Permease (BP1715) in Bordetella pertussis

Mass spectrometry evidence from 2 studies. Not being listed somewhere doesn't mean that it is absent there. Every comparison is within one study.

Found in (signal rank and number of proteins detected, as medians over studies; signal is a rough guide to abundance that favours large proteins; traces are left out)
- cultured cells; rank 1500 of 2300 (1 study)

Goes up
- hfq deletion vs wild type, both in iron-replete medium [Bordetella pertussis Tohama I cultured in Steiner-Scholte medium]: quantified only in hfq mutant iron-replete (n=4)
- hfq deletion vs wild type, both in iron-depleted medium [Bordetella pertussis Tohama I cultured in Steiner-Scholte medium]: quantified only in hfq mutant iron-depleted (n=4)